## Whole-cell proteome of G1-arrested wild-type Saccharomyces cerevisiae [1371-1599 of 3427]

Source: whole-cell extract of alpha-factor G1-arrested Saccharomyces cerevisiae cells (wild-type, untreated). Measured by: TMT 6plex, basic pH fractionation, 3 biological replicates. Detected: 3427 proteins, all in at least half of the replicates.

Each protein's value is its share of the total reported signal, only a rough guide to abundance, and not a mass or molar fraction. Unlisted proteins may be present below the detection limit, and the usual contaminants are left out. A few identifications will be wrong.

ERG26: 0.015%; RRP45: 0.015%; DUT1: 0.015%; BDF1: 0.015%; YAT2: 0.015%; PUP1: 0.015%; HFD1: 0.015%; EMG1: 0.015%; PGA2: 0.015%; YGR111W: 0.015%; PRE5: 0.015%; MNN2: 0.015%; YCR051W: 0.015%; RPL36A: 0.015%; BMS1: 0.015%; KAR3: 0.015%; GPA1: 0.015%; BNA3: 0.015%; NAM7: 0.015%; VTC3: 0.015%; UTP15: 0.015%; BRE5: 0.015%; SSP120: 0.014%.
TIF6: 0.014%; RSN1: 0.014%; YOP1: 0.014%; OMS1: 0.014%; RGD1: 0.014%; PPH22: 0.014%; EMP70: 0.014%; CTR1: 0.014%; RIO2: 0.014%; CIT2: 0.014%; FRE1: 0.014%; PHO87: 0.014%; SPC72: 0.014%; VAN1: 0.014%; TSR2: 0.014%; TRM5: 0.014%; LAS17: 0.014%; SRP40: 0.014%; TDA10: 0.014%; APN1: 0.014%; UTP18: 0.014%; RPA43: 0.014%; YCK2: 0.014%.
NBP35: 0.014%; GSC2: 0.014%; MRPS35: 0.014%; RSM25: 0.014%; RIP1: 0.014%; IES1: 0.014%; RSC2: 0.014%; FRA1: 0.014%; YKT6: 0.014%; CKI1: 0.014%; NUP116: 0.014%; FAR8: 0.014%; OXP1: 0.014%; ATP17: 0.014%; RAT1: 0.014%; KEL3: 0.014%; DOG2: 0.014%; SIS2: 0.014%; SCW10: 0.014%; TOM20: 0.014%; SLU7: 0.014%; MED7: 0.014%; RBA50: 0.014%.
RPP1B: 0.014%; RPL26A: 0.014%; YMR124W: 0.014%; ISW1: 0.014%; PNC1: 0.014%; RPN10: 0.014%; CSE1: 0.014%; DOP1: 0.014%; SCS7: 0.014%; RRP43: 0.014%; POL12: 0.014%; RQC2: 0.014%; SPT7: 0.014%; PIR3: 0.014%; REH1: 0.014%; HTB2: 0.014%; SMC1: 0.014%; VID27: 0.014%; RPC17: 0.014%; AKL1: 0.014%; NUP53: 0.014%; UTP13: 0.014%; SNZ3: 0.013%.
VPS60: 0.013%; GLO1: 0.013%; PST2: 0.013%; TGL1: 0.013%; TCO89: 0.013%; GRX4: 0.013%; PRM5: 0.013%; PIN4: 0.013%; SWA2: 0.013%; MYO3: 0.013%; KAP114: 0.013%; PAN5: 0.013%; SYH1: 0.013%; SLF1: 0.013%; MET3: 0.013%; LSM5: 0.013%; PFF1: 0.013%; YRO2: 0.013%; PWP2: 0.013%; PTC5: 0.013%; MRPL15: 0.013%; RBL2: 0.013%; ADP1: 0.013%.
NOT5: 0.013%; CHS3: 0.013%; YLR225C: 0.013%; CTF4: 0.013%; AYR1: 0.013%; SYO1: 0.013%; MIA40: 0.013%; ESF2: 0.013%; DDR48: 0.013%; ACL4: 0.013%; AFG3: 0.013%; MFT1: 0.013%; HEM13: 0.013%; GIM5: 0.013%; KCS1: 0.013%; CCC1: 0.013%; CHA1: 0.013%; YDR391C: 0.013%; PCC1: 0.013%; ODC1: 0.013%; FIG1: 0.013%; RPT6: 0.013%; ERV46: 0.013%.
UGO1: 0.013%; TAF10: 0.013%; YGK1: 0.013%; RET1: 0.013%; UTP6: 0.013%; YOL057W: 0.013%; GEA2: 0.013%; BNI4: 0.013%; GIS1: 0.013%; TFB3: 0.013%; GAD1: 0.013%; ARP7: 0.013%; TMA16: 0.013%; EXG2: 0.013%; HEM2: 0.013%; YGL039W: 0.013%; MTD1: 0.013%; SIP1: 0.013%; VPS5: 0.013%; TMA23: 0.013%; FOL1: 0.013%; MXR2: 0.013%; SET2: 0.013%.
HHT1: 0.013%; MSC3: 0.013%; NQM1: 0.013%; ERG12: 0.013%; INO1: 0.012%; SAM50: 0.012%; RAD6: 0.012%; SAP155: 0.012%; YLH47: 0.012%; YML6: 0.012%; MCM7: 0.012%; GRX7: 0.012%; SEC1: 0.012%; CBC2: 0.012%; CEG1: 0.012%; ISU1: 0.012%; UBX7: 0.012%; YFR016C: 0.012%; TFA1: 0.012%; PCK1: 0.012%; ELP3: 0.012%; MGM1: 0.012%; JAC1: 0.012%.
MRPL17: 0.012%; VPS13: 0.012%; ENT5: 0.012%; SBH1: 0.012%; GAS3: 0.012%; STU2: 0.012%; AVL9: 0.012%; MRPL4: 0.012%; WWM1: 0.012%; YME2: 0.012%; RPB4: 0.012%; ECM1: 0.012%; ARC18: 0.012%; NUP133: 0.012%; BUD22: 0.012%; MRP1: 0.012%; DIP2: 0.012%; CIK1: 0.012%; ALO1: 0.012%; YMR31: 0.012%; REF2: 0.012%; HEM3: 0.012%; RRP4: 0.012%.
PIN3: 0.012%; ANT1: 0.012%; SNC2: 0.012%; GCD14: 0.012%; OSH7: 0.012%; PRE6: 0.012%; URB2: 0.012%; JEM1: 0.012%; EXO84: 0.012%; YRA2: 0.012%; SFA1: 0.012%; CDC24: 0.012%; SEC61: 0.012%; YKE2: 0.012%; SSF2: 0.012%; MRPL19: 0.012%; ARP8: 0.012%; FLC2: 0.012%; NUP145: 0.012%; UFD4: 0.012%; PBS2: 0.012%; CGI121: 0.012%.